# XP_003134854.3 glycine--tRNA ligase, Sus scrofa

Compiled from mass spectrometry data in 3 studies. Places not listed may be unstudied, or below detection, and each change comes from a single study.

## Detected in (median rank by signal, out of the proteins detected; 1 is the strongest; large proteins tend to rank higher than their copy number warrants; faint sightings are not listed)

  muscle satellite cells | #160 of 2700 (1 study)
  skeletal muscle | #800 of 1800 (2 studies, 630 to 970)
  skeletal muscle (upper arm) | #840 of 1600 (1 study)
  skeletal muscle (thigh) | #890 of 1700 (1 study)

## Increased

  satellite cells isolated from skeletal muscle of 3-day-old pigs and expanded in culture; differentiated vs proliferating, DMD: 1.5-fold (n=4)